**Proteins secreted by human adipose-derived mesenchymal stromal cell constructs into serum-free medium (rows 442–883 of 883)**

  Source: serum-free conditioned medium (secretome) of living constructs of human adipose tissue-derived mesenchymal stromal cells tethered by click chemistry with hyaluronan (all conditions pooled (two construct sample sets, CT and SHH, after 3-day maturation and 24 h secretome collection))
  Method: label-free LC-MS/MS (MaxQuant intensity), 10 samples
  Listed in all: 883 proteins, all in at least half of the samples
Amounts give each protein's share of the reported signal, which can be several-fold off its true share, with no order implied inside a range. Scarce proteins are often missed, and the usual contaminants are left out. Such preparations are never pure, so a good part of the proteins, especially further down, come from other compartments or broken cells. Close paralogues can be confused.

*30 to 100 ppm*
Gene	Protein	Annotated in
ACLY	ATP-citrate synthase	cytoplasm and cytosol
ACTR2	Actin-related protein 2	cytoplasm and cytoskeleton
ADAM12	Disintegrin and metalloproteinase domain-containing protein 12	cell membrane and secreted
ADH5	Alcohol dehydrogenase class-3	cytoplasm
AIMP1	Aminoacyl tRNA synthase complex-interacting multifunctional protein 1	nucleus and cytoplasm
AK1	Adenylate kinase isoenzyme 1	cytoplasm
ALCAM	CD166 antigen	cell membrane and cell projection
ANGPTL2	Angiopoietin-related protein 2	secreted
ANP32A/ANP32CP	Acidic leucine-rich nuclear phosphoprotein 32 family member A	nucleus and cytoplasm
ANP32B	Acidic leucine-rich nuclear phosphoprotein 32 family member B	nucleus and cytoplasm
AP2A1	AP-2 complex subunit alpha-1	cell membrane and membrane
ARSB	Arylsulfatase B	lysosome and cell surface
ATP1A1	Sodium/potassium-transporting ATPase subunit alpha-1	cell membrane and basolateral cell membrane
ATP5F1B	ATP synthase F(1) complex subunit beta, mitochondrial	mitochondrion
CAPN1	Calpain-1 catalytic subunit	cytoplasm and cell membrane
CAPZA2	F-actin-capping protein subunit alpha-2	
CBR1	Carbonyl reductase [NADPH] 1	cytoplasm
CFH	Complement factor H	secreted
CNN1	Calponin-1	
COL16A1	Collagen alpha-1(XVI) chain	secreted and extracellular space
COPA	Coatomer subunit alpha	cytoplasm and Golgi
CSF1	Macrophage colony-stimulating factor 1	cell membrane and secreted
CZIB	CXXC motif containing zinc binding protein	
DBN1	Drebrin	cytoplasm and cell projection
DDB1	DNA damage-binding protein 1	cytoplasm and nucleus
DENR	Density-regulated protein	cytoplasm
EEA1	Early endosome antigen 1	cytoplasm and early endosome membrane
EHD1	EH domain-containing protein 1	recycling endosome membrane and early endosome membrane
EIF2S3/EIF2S3B	Eukaryotic translation initiation factor 2 subunit 3	cytoplasm and cytosol
EIF5B	Eukaryotic translation initiation factor 5B	cytoplasm
EPRS1	Bifunctional glutamate/proline--tRNA ligase	cytoplasm and cytosol
ERAP1	Endoplasmic reticulum aminopeptidase 1	endoplasmic reticulum
ETF1	Eukaryotic peptide chain release factor subunit 1	cytoplasm
EWSR1	RNA-binding protein EWS	nucleus and cytoplasm
EZR	Ezrin	apical cell membrane and cell projection
FAM114A1	Protein NOXP20	cytoplasm
FAM20C	Extracellular serine/threonine protein kinase FAM20C	Golgi and secreted
FERMT2	Fermitin family homolog 2	cytoplasm and cell cortex
FH	Fumarate hydratase, mitochondrial	mitochondrion and cytoplasm
FNDC1	Fibronectin type III domain-containing protein 1	secreted
G6PD	Glucose-6-phosphate 1-dehydrogenase	cytoplasm and cytosol
GALNT1	Polypeptide N-acetylgalactosaminyltransferase 1	Golgi and secreted
GALNT2	Polypeptide N-acetylgalactosaminyltransferase 2	Golgi and secreted
GALNT5	Polypeptide N-acetylgalactosaminyltransferase 5	Golgi
GARS1	Glycine--tRNA ligase	cytoplasm and cell projection
GGCT	Gamma-glutamylcyclotransferase	
GLOD4	Glyoxalase domain-containing protein 4	mitochondrion
GMFB	Glia maturation factor beta	
GNPTG	N-acetylglucosamine-1-phosphotransferase subunit gamma	secreted and Golgi
GRN	Progranulin	secreted and lysosome
HLA-B	HLA class I histocompatibility antigen, B alpha chain	cell membrane and endoplasmic reticulum
HMOX1	Heme oxygenase 1	endoplasmic reticulum
HNRNPC	Heterogeneous nuclear ribonucleoproteins C1/C2	nucleus
HNRNPDL	Heterogeneous nuclear ribonucleoprotein D-like	nucleus and cytoplasm
HNRNPK	Heterogeneous nuclear ribonucleoprotein K	cytoplasm and nucleus
HNRNPUL2	Heterogeneous nuclear ribonucleoprotein U-like protein 2	nucleus
ITGA5	Integrin alpha-5	cell membrane and cell junction
KPNB1	Importin subunit beta-1	cytoplasm and nucleus
LASP1	LIM and SH3 domain protein 1	cytoplasm and cell cortex
LMAN1	Protein ERGIC-53	endoplasmic reticulum and Golgi
LMNB1	Lamin-B1	nucleus
LRRC59	Leucine-rich repeat-containing protein 59	microsome membrane and endoplasmic reticulum
MAN1A1	Mannosyl-oligosaccharide 1,2-alpha-mannosidase IA	Golgi
MAP1LC3B/MAP1LC3B2/MAP1LC3A	Microtubule-associated protein 1 light chain 3 beta	cytoplasmic vesicle and autophagosome membrane
MAP4	Microtubule-associated protein 4	cytoplasm and cytoskeleton
MAP7D1	MAP7 domain-containing protein 1	cytoplasm and cytoskeleton
MARCKSL1	MARCKS-related protein	cytoplasm and cytoskeleton
MAT2A	S-adenosylmethionine synthase isoform type-2	
MMP14	Matrix metalloproteinase-14	cell membrane and melanosome
MOXD1	DBH-like monooxygenase protein 1	endoplasmic reticulum
MXRA8	Matrix remodeling-associated protein 8	cell membrane and cell junction
MYL9	Myosin regulatory light polypeptide 9	cytoplasm and cytoskeleton
NAP1L1	Nucleosome assembly protein 1-like 1	nucleus and melanosome
NMT1	Glycylpeptide N-tetradecanoyltransferase 1	cytoplasm and cytosol
NQO1	NAD(P)H dehydrogenase [quinone] 1	cytoplasm and cytosol
OLFML2B	Olfactomedin-like protein 2B	secreted
PAFAH1B1	Platelet-activating factor acetylhydrolase IB subunit beta	cytoplasm and cytoskeleton
PAM	Peptidyl-glycine alpha-amidating monooxygenase	cytoplasmic vesicle and secretory vesicle membrane
PARVA	Alpha-parvin	cell junction and focal adhesion
PCBP1	Poly(rC)-binding protein 1	nucleus and cytoplasm
PCSK1	Neuroendocrine convertase 1	cytoplasmic vesicle and secretory vesicle
PDGFRA	Platelet-derived growth factor receptor alpha	cell membrane and cell projection
PDGFRB	Platelet-derived growth factor receptor beta	cell membrane and cytoplasmic vesicle
PGM2	Phosphopentomutase	cytoplasm and cytosol
PGM3	Phosphoacetylglucosamine mutase	
PGRMC2	Membrane-associated progesterone receptor component 2	membrane and nucleus
PITPNB	Phosphatidylinositol transfer protein beta isoform	Golgi and endoplasmic reticulum
PLAT	Tissue-type plasminogen activator	secreted and extracellular space
PLIN3	Perilipin-3	lipid droplet and endosome membrane
PLXNB2	Plexin-B2	cell membrane
PPA1	Inorganic pyrophosphatase	cytoplasm
PPP1R12A	Protein phosphatase 1 regulatory subunit 12A	cytoplasm and cytoskeleton
PPP1R12C	Protein phosphatase 1 regulatory subunit 12C	cytoplasm and cytoskeleton
PPP1R14B	Protein phosphatase 1 regulatory subunit 14B	cytoplasm
PSMA2	Proteasome subunit alpha type-2	cytoplasm and nucleus
PSMA6	Proteasome subunit alpha type-6	cytoplasm and nucleus
PSMB4	Proteasome subunit beta type-4	cytoplasm and nucleus
PUF60	Poly(U)-binding-splicing factor PUF60	nucleus
PYM1	Partner of Y14 and mago	cytoplasm and nucleus
RAB6A	Ras-related protein Rab-6A	Golgi and cytoplasmic vesicle
RAD23B	UV excision repair protein RAD23 homolog B	nucleus and cytoplasm
RAP1B/RAP1BL	Ras-related protein Rap-1b	cell membrane and cytoplasm
RDX	Radixin	cell membrane and cytoplasm
RNASE4	Ribonuclease 4	secreted
RNPEP	Aminopeptidase B	secreted
RPL7A	Large ribosomal subunit protein eL8	cytoplasm
RPLP0	Large ribosomal subunit protein uL10	nucleus and cytoplasm
RPS14	Small ribosomal subunit protein uS11	cytoplasm and nucleus
RPS2	Small ribosomal subunit protein uS5	cytoplasm and nucleus
RPS25	Small ribosomal subunit protein eS25	cytoplasm
RPS28	Small ribosomal subunit protein eS28	cytoplasm and cytosol
SEPTIN11	Septin-11	cytoplasm and cytoskeleton
SET/SETSIP	Protein SET	cytoplasm and cytosol
SH3BGRL3	SH3 domain-binding glutamic acid-rich-like protein 3	cytoplasm and cytosol
ST13/ST13P4	Hsc70-interacting protein	cytoplasm
STIP1	Stress-induced-phosphoprotein 1	cytoplasm and nucleus
STX12	Syntaxin-12	endosome membrane and Golgi
STX7	Syntaxin-7	early endosome membrane
TAF15	TATA-binding protein-associated factor 2N	nucleus and cytoplasm
THRAP3	Thyroid hormone receptor-associated protein 3	nucleus and nucleoplasm
TINAGL1	Tubulointerstitial nephritis antigen-like	secreted
TXNL1	Thioredoxin-like protein 1	cytoplasm and nucleus
UAP1	UDP-N-acetylhexosamine pyrophosphorylase	cytoplasm and cytosol
UBE2K	Ubiquitin-conjugating enzyme E2 K	cytoplasm
USO1	General vesicular transport factor p115	cytoplasm and cytosol

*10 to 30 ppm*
Symbol	Description	Annotated in
ADAMTSL1	ADAMTS-like protein 1	secreted and extracellular space
ADD1	Alpha-adducin	cytoplasm and cytoskeleton
AK2	Adenylate kinase 2, mitochondrial	mitochondrion
ANG	Angiogenin	secreted and nucleus
AP2B1	AP-2 complex subunit beta	cell membrane and membrane
AP3B1	AP-3 complex subunit beta-1	cytoplasmic vesicle and clathrin-coated vesicle membrane
APLP2	Amyloid beta precursor like protein 2	cell membrane and nucleus
ARF4	ADP-ribosylation factor 4	Golgi and membrane
ASAH1	Acid ceramidase	lysosome and secreted
ASL	Argininosuccinate lyase	
ASPH	Aspartyl/asparaginyl beta-hydroxylase	endoplasmic reticulum and sarcoplasmic reticulum membrane
ATP6V1A	V-type proton ATPase catalytic subunit A	cytoplasm and cytosol
B2R701	Peptidase inhibitor 16	
B4GALT4	Beta-1,4-galactosyltransferase 4	Golgi and secreted
BCLAF1	Bcl-2-associated transcription factor 1	cytoplasm and nucleus
BMP6	Bone morphogenetic protein 6	secreted
BTD	Biotinidase	secreted and extracellular space
CA12	Carbonic anhydrase 12	membrane and cell membrane
CAB39	Calcium-binding protein 39	cytoplasm
CACYBP	Calcyclin-binding protein	nucleus and cytoplasm
CAPRIN1	Caprin-1	cytoplasm and cytoplasmic ribonucleoprotein granule
CAVIN1	Caveolae-associated protein 1	membrane and caveola
CBX3	Chromobox protein homolog 3	nucleus
CDH2	Cadherin-2	cell membrane and sarcolemma
CHID1	Chitinase domain-containing protein 1	secreted and lysosome
CLTA	Clathrin light chain A	cytoplasmic vesicle membrane and membrane
CNN2	Calponin-2	
COL14A1	Collagen alpha-1(XIV) chain	secreted and extracellular space
COL4A1	Collagen alpha-1(IV) chain	secreted and extracellular space
CPQ	Carboxypeptidase Q	endoplasmic reticulum and Golgi
CRISPLD2	Cysteine-rich secretory protein LCCL domain-containing 2	secreted
CRYZ	Quinone oxidoreductase	cytoplasm
CS	Citrate synthase, mitochondrial	mitochondrion
CSE1L	Exportin-2	cytoplasm and nucleus
CTNNA1	Catenin alpha-1	cytoplasm and cytoskeleton
CTSF	Cathepsin F	lysosome
DDX39B/DDX39A	Spliceosome RNA helicase DDX39B	nucleus and cytoplasm
DEK	Protein DEK	nucleus
DKFZp686M0562	Uncharacterized protein DKFZp686M0562	
DKFZp686O1553	Mannan-binding lectin serine protease 1	
DKK1	Dickkopf-related protein 1	secreted
DNASE2	Deoxyribonuclease-2-alpha	lysosome
DPP7	Dipeptidyl peptidase 2	lysosome and cytoplasmic vesicle
EDF1	Endothelial differentiation-related factor 1	cytoplasm and nucleus
EFHD2	EF-hand domain-containing protein D2	membrane raft
EIF2A	Eukaryotic translation initiation factor 2A	
EIF2S1	Eukaryotic translation initiation factor 2 subunit 1	cytoplasm and stress granule
EIF3A	Eukaryotic translation initiation factor 3 subunit A	cytoplasm
EIF3B	Eukaryotic translation initiation factor 3 subunit B	cytoplasm and stress granule
EIF3G	Eukaryotic translation initiation factor 3 subunit G	cytoplasm and nucleus
EIF4G1	Eukaryotic translation initiation factor 4 gamma 1	cytoplasm and nucleus
EIF4H	Eukaryotic translation initiation factor 4H	cytoplasm and perinuclear region
ENOPH1	Enolase-phosphatase E1	cytoplasm and nucleus
EPB41L2	Band 4.1-like protein 2	cytoplasm and cytoskeleton
ERH	Enhancer of rudimentary homolog	nucleus
ERP44	Endoplasmic reticulum resident protein 44	endoplasmic reticulum
ESD	S-formylglutathione hydrolase	cytoplasm and cytoplasmic vesicle
EXT2	Exostosin-2	Golgi and endoplasmic reticulum
FAM3C	Protein FAM3C	secreted and cytoplasmic vesicle
FBLN5	Fibulin-5	secreted and extracellular space
FST	Follistatin	secreted and nucleus
FTH1	Ferritin heavy chain	cytoplasm and lysosome
G3BP1	Ras GTPase-activating protein-binding protein 1	cytoplasm and cytosol
GLA	Alpha-galactosidase A	lysosome
GNAI2	Guanine nucleotide-binding protein G(i) subunit alpha-2	cytoplasm and cytoskeleton
GOLM1	Golgi membrane protein 1	Golgi
GOT2	Aspartate aminotransferase, mitochondrial	mitochondrion and cell membrane
GSR	Glutathione reductase, mitochondrial	mitochondrion and cytoplasm
H1-2/H1-4/H1-3/…	Histone H1.2	nucleus and chromosome
H1-5	Histone H1.5	nucleus and chromosome
HDGFL2	Hepatoma-derived growth factor-related protein 2	nucleus and cytoplasm
HEBP1	Heme-binding protein 1	cytoplasm
HGS	Hepatocyte growth factor-regulated tyrosine kinase substrate	cytoplasm and early endosome membrane
HMCN1	Hemicentin-1	secreted and extracellular space
HMGA2	High mobility group protein HMGI-C	nucleus
HNRNPA3	Heterogeneous nuclear ribonucleoprotein A3	nucleus
HSPB1	Heat shock protein beta-1	cytoplasm and nucleus
HSPD1	60 kDa heat shock protein, mitochondrial	mitochondrion
IGF2R	Cation-independent mannose-6-phosphate receptor	Golgi and endosome membrane
IMPA1	Inositol monophosphatase 1	cytoplasm
INF2	Inverted formin-2	cytoplasm and perinuclear region
ITGAV	Integrin alpha-V	cell membrane and cell junction
KARS1	Lysine--tRNA ligase	cytoplasm and cytosol
KRT18	Keratin, type I cytoskeletal 18	nucleus and cytoplasm
KRT7	Keratin, type II cytoskeletal 7	cytoplasm
LGALS3	Galectin-3	cytoplasm and nucleus
LIF	Leukemia inhibitory factor	secreted
LIPA	Lysosomal acid lipase/cholesteryl ester hydrolase	lysosome
LMAN2	Vesicular integral-membrane protein VIP36	endoplasmic reticulum and Golgi
LRRC15	Leucine-rich repeat-containing protein 15	cell membrane
LRRFIP1	Leucine-rich repeat flightless-interacting protein 1	nucleus and cytoplasm
MAN1B1	Endoplasmic reticulum mannosyl-oligosaccharide 1,2-alpha-mannosidase	endoplasmic reticulum
MAPK1	Mitogen-activated protein kinase 1	cytoplasm and cytoskeleton
MAPRE1	Microtubule-associated protein RP/EB family member 1	cytoplasm and cytoskeleton
MATR3	Matrin-3	nucleus
MCFD2	Multiple coagulation factor deficiency protein 2	endoplasmic reticulum and Golgi
METRNL	Meteorin-like protein	secreted
MGAT5	Alpha-1,6-mannosylglycoprotein 6-beta-N-acetylglucosaminyltransferase A	Golgi and secreted
MMP19	Matrix metalloproteinase-19	secreted and extracellular space
MTAP	S-methyl-5'-thioadenosine phosphorylase	cytoplasm and nucleus
MXRA5	Matrix-remodeling-associated protein 5	secreted
MYH10	Myosin-10	cell projection and lamellipodium
NACA	Nascent polypeptide-associated complex subunit alpha	cytoplasm and nucleus
NAGA	Alpha-N-acetylgalactosaminidase	lysosome
NAGK	N-acetyl-D-glucosamine kinase	
NDRG1	Protein NDRG1	cytoplasm and cytosol
NEO1	Neogenin	cell membrane
NIBAN2	Protein Niban 2	cytoplasm and cytosol
NOLC1	Nucleolar and coiled-body phosphoprotein 1	nucleus and nucleolus
NSFL1C	NSFL1 cofactor p47	nucleus and Golgi
NUDT5	ADP-sugar pyrophosphatase	nucleus
OTUB1	Ubiquitin thioesterase OTUB1	cytoplasm
P3H1	Prolyl 3-hydroxylase 1	endoplasmic reticulum and secreted
P4HA1	Prolyl 4-hydroxylase subunit alpha-1	endoplasmic reticulum
PABPC1	Polyadenylate-binding protein 1	cytoplasm and stress granule
PAMR1	Inactive serine protease PAMR1	secreted
PCNA	Proliferating cell nuclear antigen	nucleus
PDCD5	Programmed cell death protein 5	
PEA15	Astrocytic phosphoprotein PEA-15	cytoplasm
PFDN2	Prefoldin subunit 2	nucleus and cytoplasm
PFN2	Profilin-2	cytoplasm and cytoskeleton
PGRMC1	Membrane-associated progesterone receptor component 1	microsome membrane and smooth endoplasmic reticulum membrane
PITHD1	PITH domain-containing protein 1	cytoplasm
PKM2	Pyruvate kinase	
PLAUR	Urokinase plasminogen activator surface receptor	cell membrane and cell projection
PNP	Purine nucleoside phosphorylase	cytoplasm
POFUT1	GDP-fucose protein O-fucosyltransferase 1	endoplasmic reticulum
PPIC	Peptidyl-prolyl cis-trans isomerase C	cytoplasm
PPP1R7	Protein phosphatase 1 regulatory subunit 7	nucleus
PPP2R1A	Serine/threonine-protein phosphatase 2A 65 kDa regulatory subunit A alpha isoform	cytoplasm and nucleus
PPP2R4	Serine/threonine-protein phosphatase 2A activator	
PPP3CA	Protein phosphatase 3 catalytic subunit alpha	cytoplasm and cell membrane
PRMT1	Protein arginine N-methyltransferase 1	nucleus and nucleoplasm
PROCR	Endothelial protein C receptor	membrane
PTMS	Parathymosin	
PTPN11	Tyrosine-protein phosphatase non-receptor type 11	cytoplasm and nucleus
PTPRF	Receptor-type tyrosine-protein phosphatase F	membrane
PTPRS	Protein-tyrosine-phosphatase	
QPCT	Glutaminyl-peptide cyclotransferase	secreted
RAB1A/RAB1B/RAB1C	Ras-related protein Rab-1A	Golgi and endoplasmic reticulum
RAB5C	Ras-related protein Rab-5C	cell membrane and early endosome membrane
RAB7A	Ras-related protein Rab-7a	cytoplasmic vesicle and phagosome membrane
RARRES1	Retinoic acid receptor responder protein 1	membrane and secreted
RBBP4	Histone-binding protein RBBP4	nucleus and chromosome
RCN2	Reticulocalbin-2	endoplasmic reticulum
RHOC/RHOA	Rho-related GTP-binding protein RhoC	cell membrane and cleavage furrow
RPL10A	Large ribosomal subunit protein uL1	cytoplasm
RPL11	Large ribosomal subunit protein uL5	nucleus and nucleolus
RPL14	Large ribosomal subunit protein eL14	
RPL18	Large ribosomal subunit protein eL18	cytoplasm and cytosol
RPL27A	Large ribosomal subunit protein uL15	cytoplasm
RPS10/RPS10P5	Small ribosomal subunit protein eS10	cytoplasm and nucleus
RPS12	Small ribosomal subunit protein eS12	cytoplasm and nucleus
RPS15A	Small ribosomal subunit protein uS8	cytoplasm and nucleus
RPS18	Small ribosomal subunit protein uS13	cytoplasm
RPS3A	Small ribosomal subunit protein eS1	cytoplasm and nucleus
RPS4X/RPS4Y2/RPS4Y1	Small ribosomal subunit protein eS4, X isoform	cytoplasm and nucleus
RPS5	Small ribosomal subunit protein uS7	cytoplasm and nucleus
RPS9	Small ribosomal subunit protein uS4	cytoplasm and nucleus
RPSA	Small ribosomal subunit protein uS2	cell membrane and cytoplasm
SAFB	Scaffold attachment factor B1	nucleus
SDC4	Syndecan-4	membrane and secreted
SEC24D	Protein transport protein Sec24D	cytoplasmic vesicle and copii-coated vesicle membrane
SEPTIN2	Septin-2	cytoplasm and cytoskeleton
SEPTIN7	Septin-7	cytoplasm and chromosome
SERPINB8	Serpin B8	cytoplasm
SF3B1	Splicing factor 3B subunit 1	nucleus
SF3B3	Splicing factor 3B subunit 3	nucleus
SGO2	Shugoshin 2	nucleus and chromosome
SIAE	Sialate O-acetylesterase	lysosome and cytoplasm
SLC3A2	Amino acid transporter heavy chain SLC3A2	apical cell membrane and cell membrane
SMPD1	Sphingomyelin phosphodiesterase	lysosome and lipid droplet
SND1	Staphylococcal nuclease domain-containing protein 1	cytoplasm and nucleus
SRPX	Sushi repeat-containing protein SRPX	cell surface
ST3GAL1	CMP-N-acetylneuraminate-beta-galactosamide-alpha-2,3-sialyltransferase 1	Golgi and secreted
STRAP	Serine-threonine kinase receptor-associated protein	cytoplasm and nucleus
TARS1	Threonine--tRNA ligase 1, cytoplasmic	cytoplasm
TGFBR3	Transforming growth factor beta receptor type 3	cell membrane and secreted
TIGAR	Fructose-2,6-bisphosphatase TIGAR	cytoplasm and nucleus
TIPRL	TIP41-like protein	cytoplasm
TNXB	Tenascin-X	secreted and extracellular space
TSN	Translin	cytoplasm and nucleus
TUBB3	Tubulin beta-3 chain	cytoplasm and cytoskeleton
TXNDC12	Thioredoxin domain-containing protein 12	endoplasmic reticulum
UBE2N/UBE2NL	Ubiquitin-conjugating enzyme E2 N	nucleus and cytoplasm
USP14	Ubiquitin carboxyl-terminal hydrolase 14	cytoplasm and cell membrane
VAPA	Vesicle-associated membrane protein-associated protein A	endoplasmic reticulum and cell membrane
VEGFA	Vascular permeability factor	
VEGFC	Vascular endothelial growth factor C	secreted
VPS26A	Vacuolar protein sorting-associated protein 26A	cytoplasm and endosome membrane
VPS35	Vacuolar protein sorting-associated protein 35	cytoplasm and membrane
YKT6	Synaptobrevin homolog YKT6	cytoplasm and cytosol
ZYX	Zyxin	cytoplasm and cytoskeleton

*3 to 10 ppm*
Gene name	Protein	Annotated in
ADAM10	Disintegrin and metalloproteinase domain-containing protein 10	cell membrane and Golgi
AHCY	Adenosylhomocysteinase	cytoplasm and melanosome
ANXA4	Annexin A4	zymogen granule membrane
ARPC3	Actin-related protein 2/3 complex subunit 3	cytoplasm and cytoskeleton
ARPC4	Actin-related protein 2/3 complex subunit 4	cytoplasm and cytoskeleton
ATP1B3	Sodium/potassium-transporting ATPase subunit beta-3	apical cell membrane and basolateral cell membrane
AXL	Tyrosine-protein kinase receptor UFO	cell membrane
BAG3	BAG family molecular chaperone regulator 3	nucleus and cytoplasm
BID	BH3-interacting domain death agonist	cytoplasm and mitochondrion
BLMH	Bleomycin hydrolase	cytoplasm and cytoplasmic granule
CAND1	Cullin-associated NEDD8-dissociated protein 1	cytoplasm and nucleus
CARS1	Cysteine--tRNA ligase, cytoplasmic	cytoplasm
CAT	Catalase	peroxisome
CBX1	Chromobox protein homolog 1	nucleus
CCT6A	T-complex protein 1 subunit zeta	cytoplasm
CCT8	T-complex protein 1 subunit theta	cytoplasm and cytoskeleton
CDH13	Cadherin-13	cell membrane and cytoplasm
CHST11	Carbohydrate sulfotransferase 11	Golgi
CLN5	Bis(monoacylglycero)phosphate synthase CLN5	lysosome and membrane
CRIP2	Cysteine-rich protein 2	
CRTAP	Cartilage-associated protein	secreted and extracellular space
CTTN	Src substrate cortactin	cytoplasm and cytoskeleton
DARS1	Aspartate--tRNA ligase, cytoplasmic	cytoplasm and cytosol
DCTN2	Dynactin subunit 2	cytoplasm and cytoskeleton
DDAH1	N(G),N(G)-dimethylarginine dimethylaminohydrolase 1	
DNAJC8	DnaJ homolog subfamily C member 8	nucleus
DSP	Desmoplakin	cell junction and desmosome
DTD1	D-aminoacyl-tRNA deacylase 1	nucleus and cytoplasm
EIF3C/EIF3CL	Eukaryotic translation initiation factor 3 subunit C	cytoplasm
EIF3L	Eukaryotic translation initiation factor 3 subunit L	cytoplasm
EML2	Echinoderm microtubule-associated protein-like 2	cytoplasm and cytoskeleton
ENAH	Protein enabled homolog	cytoplasm and cytoskeleton
ENG	Endoglin	cell membrane
ENSA/ARPP19	Alpha-endosulfine	cytoplasm
FABP5	Fatty acid-binding protein 5	cytoplasm and nucleus
FBN2	Fibrillin-2	secreted and extracellular space
FKBP4	Peptidyl-prolyl cis-trans isomerase FKBP4	cytoplasm and cytosol
GAA	Lysosomal alpha-glucosidase	lysosome
GALNT10	Polypeptide N-acetylgalactosaminyltransferase 10	Golgi
GBA1	Lysosomal acid glucosylceramidase	lysosome
GFPT1	Glutamine--fructose-6-phosphate aminotransferase [isomerizing] 1	
GLB1	Beta-galactosidase	lysosome and cytoplasm
GLIPR2	Golgi-associated plant pathogenesis-related protein 1	Golgi
GLRX3	Glutaredoxin-3	cytoplasm and cytosol
GOT1	Aspartate aminotransferase, cytoplasmic	cytoplasm
HAGH	Hydroxyacylglutathione hydrolase, mitochondrial	mitochondrion and cytoplasm
HDLBP	Vigilin	cytoplasm and nucleus
HSD17B4	Peroxisomal multifunctional enzyme type 2	peroxisome
HSPA9	Stress-70 protein, mitochondrial	mitochondrion and nucleus
HSPE1/MOB4	10 kDa heat shock protein, mitochondrial	mitochondrion
ICAM1	Intercellular adhesion molecule 1	membrane
IGFBP1	Insulin-like growth factor-binding protein 1	secreted
ITGA2	Integrin alpha-2	membrane
JPT1	Jupiter microtubule associated homolog 1	nucleus and cytoplasm
LAMA5	Laminin subunit alpha-5	secreted and extracellular space
LIMA1	LIM domain and actin-binding protein 1	cytoplasm and cell junction
LMCD1	LIM and cysteine-rich domains protein 1	cytoplasm and nucleus
MAP4K4	Mitogen-activated protein kinase kinase kinase kinase 4	
ME1	NADP-dependent malic enzyme	cytoplasm
MESD	LRP chaperone MESD	endoplasmic reticulum
METAP2	Methionine aminopeptidase 2	cytoplasm
MYOF	Myoferlin	cell membrane and nucleus
NAMPT	Nicotinamide phosphoribosyltransferase	nucleus and cytoplasm
NAPA	Alpha-soluble NSF attachment protein	cell membrane
NASP	Nuclear autoantigenic sperm protein	cytoplasm and nucleus
NUMA1	Nuclear mitotic apparatus protein 1	nucleus and nucleoplasm
OSMR	Oncostatin-M-specific receptor subunit beta	membrane
PA2G4	Proliferation-associated protein 2G4	cytoplasm and nucleus
PAK2	Serine/threonine-protein kinase PAK 2	cytoplasm and nucleus
PAWR	PRKC apoptosis WT1 regulator protein	cytoplasm and nucleus
PCDHGA12/PCDHGA1/PCDHGA3/…	Protocadherin gamma-A12	cell membrane
PDS5A	Sister chromatid cohesion protein PDS5 homolog A	nucleus
PPP1CA/PPP1CB	Serine/threonine-protein phosphatase PP1-alpha catalytic subunit	cytoplasm and nucleus
PPP1R2B/PPP1R2	Protein phosphatase inhibitor 2 family member B	
PRCP	Lysosomal Pro-X carboxypeptidase	lysosome
PRKAR1A	cAMP-dependent protein kinase type I-alpha regulatory subunit	cell membrane
PSMB3	Proteasome subunit beta type-3	cytoplasm and nucleus
PSMB6	Proteasome subunit beta type-6	cytoplasm and nucleus
PSMD2	26S proteasome non-ATPase regulatory subunit 2	
RAB14	Ras-related protein Rab-14	recycling endosome and early endosome membrane
RAC1	Ras-related C3 botulinum toxin substrate 1	cell membrane and melanosome
RAD23A	UV excision repair protein RAD23 homolog A	nucleus
RANBP1	Ran-specific GTPase-activating protein	
RGS10	Regulator of G-protein signaling 10	cytoplasm and cytosol
RO60	RNA-binding protein RO60	cytoplasm
RPL12	Large ribosomal subunit protein uL11	cytoplasm
RPL24	Large ribosomal subunit protein eL24	cytoplasm
RPL38	Large ribosomal subunit protein eL38	cytoplasm
RPL5	Large ribosomal subunit protein uL18	cytoplasm and nucleus
RPS19	Small ribosomal subunit protein eS19	cytoplasm and nucleus
RRP9	U3 small nucleolar RNA-interacting protein 2	nucleus and nucleolus
SARS1	Serine--tRNA ligase, cytoplasmic	cytoplasm and nucleus
SBDS	Ribosome maturation protein SBDS	cytoplasm and nucleus
SCRN1	Secernin-1	cytoplasm
SEC22B	Vesicle-trafficking protein SEC22b	endoplasmic reticulum and Golgi
SEPTIN9	Septin-9	cytoplasm and cytoskeleton
SH3KBP1	SH3 domain-containing kinase-binding protein 1	cytoplasm and cytoskeleton
SIRPA/SIRPB1	Tyrosine-protein phosphatase non-receptor type substrate 1	membrane
SLC39A14	Metal cation symporter ZIP14	cell membrane and apical cell membrane
SLK	STE20-like serine/threonine-protein kinase	cytoplasm
SMAP	Small acidic protein	
SPAG9	C-Jun-amino-terminal kinase-interacting protein 4	cytoplasm and perinuclear region
SRM	Spermidine synthase	
SRPX2	Sushi repeat-containing protein SRPX2	secreted and cytoplasm
SRSF1	Serine/arginine-rich splicing factor 1	cytoplasm and nucleus
SRSF2	Serine/arginine-rich splicing factor 2	nucleus and nucleoplasm
SSC5D	Soluble scavenger receptor cysteine-rich domain-containing protein SSC5D	secreted and cytoplasm
STAT1	Signal transducer and activator of transcription 1-alpha/beta	cytoplasm and nucleus
SWAP70	Switch-associated protein 70	cytoplasm and cell membrane
TES	Testin	cytoplasm and cell junction
TFPI	Tissue factor pathway inhibitor	secreted and microsome membrane
TOR1B	Torsin-1B	endoplasmic reticulum and nucleus
TP53I3	Quinone oxidoreductase PIG3	
TUBB4B/TUBB4A	Tubulin beta-4B chain	cytoplasm and cytoskeleton
TXNDC17	Thioredoxin domain-containing protein 17	cytoplasm
XYLT1	Xylosyltransferase 1	Golgi and secreted

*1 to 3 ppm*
Gene or accession	Protein name	Annotated in
A8K6K9	Hepatocyte growth factor	
COLGALT1	Procollagen galactosyltransferase 1	endoplasmic reticulum
FAM21A	WASH complex subunit FAM21B	
FGF7	Fibroblast growth factor 7	secreted
LAMA1	Laminin subunit alpha-1	secreted and extracellular space
MEGF8	Multiple epidermal growth factor-like domains protein 8	membrane
RPS26/RPS26P11	Small ribosomal subunit protein eS26	cytoplasm and cytosol
SRSF3	Serine/arginine-rich splicing factor 3	nucleus and cytoplasm